Oryza sativa LOC_Os03g61600 (phosphoribosylformylglycinamidine cyclo-ligase)

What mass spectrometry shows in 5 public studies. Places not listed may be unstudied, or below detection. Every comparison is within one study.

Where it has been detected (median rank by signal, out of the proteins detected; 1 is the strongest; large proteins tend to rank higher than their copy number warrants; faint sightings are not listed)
- cultured cells [no. 310 of 1900 (1 study)]
- leaf (Oryza sativa with Magnaporthe oryzae) [no. 360 of 2300 (1 study)]
- anther [no. 380 of 1700 (1 study)]
- shoot [no. 740 of 4300 (1 study)]
- shoot (Oryza sativa with Rhizoctonia solani) [no. 770 of 4300 (1 study)]
- leaf [no. 1500 of 4500 (2 studies, 500 to 2400)]